## Brd7 (Bromodomain-containing protein 7), Mus musculus [O88665]

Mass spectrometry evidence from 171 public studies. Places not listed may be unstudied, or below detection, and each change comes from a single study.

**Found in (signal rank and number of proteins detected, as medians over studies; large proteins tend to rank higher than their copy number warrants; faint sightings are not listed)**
orthotopic ovarian tumor  #430 of 930 (1 study)
embryo head  #2100 of 7400 (1 study)
hepatoma cells  #2600 of 8600 (1 study)
ML-1 cells  #2400 of 7000 (1 study)
B cells  #2300 of 6000 (3 studies, 2300 to 4200)
MutuDC cells  #2400 of 6400 (1 study)
blood progenitor cells  #2800 of 8300 (1 study)
activated CD4+ T cells  #2100 of 4600 (2 studies, 2000 to 2300)
round spermatids  #2400 of 6100 (2 studies, 2200 to 2700)
B16-F10 cells  #2700 of 7400 (1 study)
ovary  #2900 of 7900 (1 study)
MH22a cells  #2600 of 6300 (1 study)
naive CD4+ T cells  #2000 of 3800 (1 study)
posterior presomitic mesoderm  #2900 of 7400 (1 study)
retinal progenitor cells  #2300 of 4700 (1 study)
cortical neurons (Mus musculus with West Nile virus)  #2400 of 4800 (1 study)
anterior presomitic mesoderm  #2900 of 7500 (1 study)
bone marrow pro/pre-B cells  #2200 of 4200 (1 study)
Th2 cells  #2900 of 7200 (2 studies, 1500 to 4300)
somites  #3100 of 7500 (1 study)
spinal cord stem cell cultures  #2500 of 4900 (1 study)
Neuro-2a cells  #3100 of 7200 (2 studies, 2700 to 3600)
femur  #2900 of 6200 (1 study)
lung adenocarcinoma cells  #2800 of 5500 (1 study)
E0771 cells  #2900 of 6000 (1 study)
naive CD8+ T cells  #2600 of 4700 (2 studies, 2300 to 2900)
T cells  #3100 of 6800 (2 studies, 2200 to 4000)
kidney medullary cells  #2500 of 4200 (1 study)
forearm bone  #3100 of 6400 (1 study)
pelvis  #3000 of 6100 (1 study)
pancreatic cancer cells  #3300 of 7100 (1 study)
head  #3000 of 5800 (1 study)
lung tumor  #2700 of 4400 (1 study)
intestinal epithelial cells  #3400 of 7300 (1 study)
small intestine  #2900 of 5200 (1 study)
thymus  #3600 of 7900 (2 studies, 3600 to 3700)
Th17 cells  #3200 of 6000 (1 study)
AML cells  #3100 of 5600 (1 study)
embryonic stem cells  #3300 of 6100 (13 studies, middle half 3100 to 3500)
spermatogonia  #3600 of 7300 (1 study)
Hoxb8 progenitor cells  #2900 of 4800 (1 study)
hematopoietic progenitor cells  #3500 of 6600 (1 study)
neocortex  #3100 of 5100 (1 study)
preMegE bone marrow progenitors  #2800 of 4200 (1 study)
preCFU-E bone marrow progenitors  #2900 of 4400 (1 study)
Ba/F3 cells  #3100 of 5300 (2 studies, 2700 to 3600)
lymph node T cells  #3700 of 7000 (1 study)
embryo  #3300 of 5700 (1 study)
calvaria  #3000 of 4600 (1 study)
testis  #4100 of 8500 (4 studies, 3300 to 5100)
cardiac outflow tract  #3500 of 6200 (1 study)
J774A.1 cells  #3400 of 5900 (1 study)
spleen B cells  #3500 of 5900 (2 studies, 3200 to 3700)
cytotoxic T cells  #3700 of 6800 (3 studies, 3100 to 3800)
activated splenocytes  #3200 of 5000 (1 study)
liver  #3600 of 6200 (6 studies, 2700 to 6000)
cortical neurons  #3500 of 5800 (4 studies, 2100 to 4200)
cerebral cortex  #3100 of 4600 (2 studies, 2000 to 4300)
colon epithelial cells  #3900 of 7300 (2 studies, 3300 to 4600)
CD8+ T cells  #3800 of 6700 (11 studies, middle half 2800 to 4300)
LLC cells  #3400 of 5500 (1 study)
mIMCD-3 cells  #3200 of 4700 (1 study)
bone marrow inflammatory monocytes  #3800 of 6700 (1 study)
tenocytes  #3700 of 6200 (1 study)
glomeruli  #4600 of 9700 (1 study)
MEF cells  #3400 of 5100 (1 study)
MIN6 cells  #4300 of 8300 (1 study)
immortalized bone marrow-derived macrophages  #3600 of 5700 (2 studies, 2800 to 4300)
B16 cells  #3500 of 5600 (1 study)
NIH-3T3 cells  #3900 of 6800 (2 studies, 3600 to 4300)
activated B cells  #4200 of 7800 (2 studies, 4200 to 4300)
bone marrow-derived macrophages  #4300 of 7800 (1 study)
CD4+ T cells  #4100 of 7100 (5 studies, 2200 to 4300)
microglia  #4000 of 7000 (5 studies, 3200 to 5600)
lung  #3900 of 6600 (5 studies, 2200 to 5800)
IMG microglial cells  #4300 of 7800 (2 studies, 3500 to 5100)
colon epithelium (Mus musculus with Citrobacter rodentium)  #3900 of 6300 (1 study)
large intestine  #4200 of 7300 (1 study)
hippocampus  #4500 of 8400 (1 study)
CGR8 cells  #3800 of 6000 (1 study)
retina  #3800 of 5800 (3 studies, 2300 to 4100)
Hepa 1-6 cells  #4400 of 7800 (1 study)
fibroblasts  #4500 of 7900 (1 study)
embryonic fibroblasts  #4400 of 7700 (7 studies, 3100 to 6300)
pluripotent stem cells  #4300 of 7000 (1 study)
striatum  #4800 of 8800 (1 study)
spermatocytes  #4300 of 7000 (1 study)
spleen  #4600 of 7900 (6 studies, 3100 to 5800)
bone marrow  #4600 of 7600 (2 studies, 3600 to 5600)
kidney  #4600 of 7400 (4 studies, 3000 to 5800)
astrocytes  #4500 of 6800 (2 studies, 3900 to 5000)
BV-2 cells  #4600 of 7100 (2 studies, 4200 to 5000)
splenic red pulp macrophages  #4400 of 6400 (1 study)
brain  #5900 of 9700 (2 studies, 5800 to 6100)
kidney glomerulus  #5900 of 8800 (1 study)
spinal cord macrophages  #5800 of 8400 (1 study)

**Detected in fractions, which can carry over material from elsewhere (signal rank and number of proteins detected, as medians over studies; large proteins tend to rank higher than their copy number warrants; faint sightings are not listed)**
forebrain excitatory neurons, nucleus  #530 of 2100 (1 study)
embryonic stem cells, nucleus  #1100 of 4900 (2 studies, 520 to 1800)
early differentiated embryonic stem cells, chromatin  #1100 of 4200 (1 study)
embryonic stem cells, chromatin  #1400 of 6100 (2 studies, 1200 to 1600)
pluripotent stem cells, chromatin  #1300 of 5600 (1 study)
epiblast stem cells, chromatin  #1200 of 4000 (1 study)
C2C12 cells, nucleus  #1500 of 5800 (1 study)

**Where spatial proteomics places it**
nuclear chromatin  E14TG2a cells
chromatin  E14TG2a cells

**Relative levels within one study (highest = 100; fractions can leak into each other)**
microglia 100, BV-2 cells 39, cultured microglia 10
fractions of neural stem cells: nucleus 100, whole 16, cytosol 7

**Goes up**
EpCAM+ colonic epithelial cells sorted from distal colon of C57BL/6 mice; CRM12 C. rodentium-attached cells (6 dpi) vs uninfected: 1.3× (n=3)
mouse embryonic fibroblasts and early iPSC colonies during reprogramming with Yamanaka factors; CYLD-deficient vs wild-type, day 4 of reprogramming: 1.5× (n=3)
immortalized mouse embryonic fibroblasts; Lonp1 siRNA knockdown (48 h) vs non-targeting siRNA: quantified only in LONP1 KD (n=3)
mouse embryonic stem cells (E14TG2a) differentiated towards epiblast-like cells; 48 h of epiblast-like cell induction vs untreated: 1.5× (n=4)
mouse embryonic stem cells (E14TG2a) differentiated towards epiblast-like cells; 72 h of epiblast-like cell induction vs untreated: 2.1× (n=4)
epiblast-like cells differentiated for 48 h from mouse J1 embryonic stem cells vs naive mouse J1 embryonic stem cells cultured in 2i/LIF; epiblast-like cells (48 h differentiation) vs naive embryonic stem cells, both wild type: 1.6× (n=3)
mouse embryonic stem cell-derived gastruloids; 96 h vs 0 h: 1.6× (n=3)
immortalized mouse macrophages with CRISPR MARCKS knockout; LPS (24 h) vs untreated, in MARCKS knockout cells: 9.3× (n=3)
intestinal epithelial cells isolated from the colon of mice; wild-type Citrobacter rodentium infection vs uninfected: 1.5× (n=2)
sorted male germ cells from mouse testis; zygotene vs leptotene spermatocytes: 1.8× (n=3)
sorted male germ cells from mouse testis; early pachytene vs zygotene spermatocytes: 1.8× (n=3)

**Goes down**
mouse H2.35 liver epithelial cells; 0.3 µM remdesivir plus 6 µM ivermectin vs infected DMSO control: 5.6× (n=3)
mouse H2.35 liver epithelial cells; 10 µM remdesivir vs infected DMSO control: 4.6× (n=3)
kidney of C57BL/6J mice; 4 weeks vs 1 week of age: 4.7× (n=10)
quiescent primary lung fibroblasts from mice, grown to confluence in culture; 450 mOsm/l medium vs 350 mOsm/l control, both at 37 °C: 1.3× (n=2)
primary hepatocytes isolated from liver of adult male C57BL/6NTac mice and 2D-cultured vs liver of adult male C57BL/6NTac mice; 24 h 2D culture of primary hepatocytes vs whole liver: 2× (n=8)
sciatic nerve of C57BL/6J mice; 14-week-old vs 4-week-old females: quantified only in female 4 wk (n=3)
spleen of C57BL/6J mice; 4 weeks vs 1 week of age: 1.7× (n=10)
subcutaneous white adipose tissue of male C57BL/6J mice; cold (5 °C) vs thermoneutral (30 °C), 3 weeks: 2× (n=5)

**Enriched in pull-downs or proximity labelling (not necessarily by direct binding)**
streptavidin pull-downs of nuclear lysates from mouse embryonic stem cells expressing BASU-tagged constructs; CBX1 reader-BASU pull-down vs nuclear BASU alone: 3.5× (n=4)
streptavidin pull-downs of nuclear lysates from mouse embryonic stem cells expressing BASU-tagged constructs; CBX7 reader-BASU pull-down vs nuclear BASU alone: 7.3× (n=4)
streptavidin pull-downs of nuclear lysates from mouse embryonic stem cells expressing BASU-tagged constructs; TAF3 reader-BASU pull-down vs nuclear BASU alone: 13× (n=4)
streptavidin pull-downs of nuclear lysates from mouse embryonic stem cells expressing BASU-tagged constructs; MBD1 MBD reader-BASU pull-down vs nuclear BASU alone: 2.5× (n=4)
anti-KLF5 and control IgG immunoprecipitations from mouse E14 embryonic stem cells; KLF5 antibody pull-down vs IgG control: quantified only in ESC KLF5 (n=3)
anti-KLF5 and control IgG immunoprecipitations from mouse trophoblast stem cells; KLF5 antibody pull-down vs IgG control: quantified only in TSC KLF5 (n=3)

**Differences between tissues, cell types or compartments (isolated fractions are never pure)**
mouse neural stem cells; nucleus vs whole cell input: 6.5× higher (n=4)
mouse neural stem cells; nucleus vs cytosol: 15× higher (n=4)

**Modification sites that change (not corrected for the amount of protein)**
S269 phosphorylation (O88665): mouse embryonic stem cells grown in SILAC medium; etoposide (0.5 µM, 4 h) vs untreated: 1.9× lower (n=2)
S279 phosphorylation (O88665): mouse Ba/F3 pro-B cells expressing JAK2; JAK2 V617F vs wild-type JAK2, both untreated: 1.6× higher (n=4)
S279 phosphorylation (O88665): mouse Ba/F3 pro-B cells expressing JAK2 V617F; Ybx1 shRNA knockdown vs non-targeting shRNA: 1.7× higher (n=4)
S279 phosphorylation (O88665): mouse Ba/F3 cells expressing FLT3-ITD with the insertion in the juxtamembrane domain; quizartinib (24 h) vs untreated: 1.6× lower (n=4)
S279 phosphorylation (O88665): ULK1/ULK2 double knockout mouse embryonic fibroblasts; HBSS starvation (1 h) vs fed DMEM, in ULK1-re-expressing cells: 1.9× higher (n=5)
S279 phosphorylation (O88665): mouse embryonic stem cells (E14TG2a) differentiated towards epiblast-like cells; 72 h of epiblast-like cell induction vs untreated: 4.6× higher (n=4)
S279 phosphorylation (O88665): hippocampus of adult male C57BL/6N mice; pilocarpine-induced status epilepticus vs mock treatment, both 4 h after, diazepam given to both: 1.3× higher (n=4)
S279 phosphorylation (O88665): quiescent primary lung fibroblasts from mice, grown to confluence in culture; 450 mOsm/l medium vs 350 mOsm/l control, both at 37 °C: 1.6× lower (n=2)
S289 phosphorylation (O88665): mouse Ba/F3 cells expressing FLT3-ITD with the insertion in the juxtamembrane domain; quizartinib (24 h) vs untreated: 2.7× lower (n=4)
S289 phosphorylation (O88665): ULK1/ULK2 double knockout mouse embryonic fibroblasts; HBSS starvation (1 h) vs fed DMEM, in ULK1-re-expressing cells: 1.6× lower (n=5)
S289 phosphorylation (O88665): mouse embryonic stem cells (E14TG2a) differentiated towards epiblast-like cells; 72 h of epiblast-like cell induction vs untreated: 4.9× higher (n=4)
S289 phosphorylation (O88665): mouse NIH3T3 cell clones stably expressing human Erk1; day 3 vs day 1 after plating, wild-type Erk1: 2.2× lower (n=3)
S482 phosphorylation (O88665): mouse Ba/F3 cells expressing FLT3-ITD with the insertion in the juxtamembrane domain; quizartinib (24 h) vs untreated: 2.3× higher (n=4)
S483 phosphorylation (O88665): mouse Ba/F3 cells expressing FLT3-ITD with the insertion in the juxtamembrane domain; quizartinib (24 h) vs untreated: 2.2× higher (n=4)
T490 and/or T495 phosphorylation (O88665): mouse Ba/F3 cells expressing FLT3-ITD with the insertion in the juxtamembrane domain; quizartinib (24 h) vs untreated: 2.5× higher (n=4)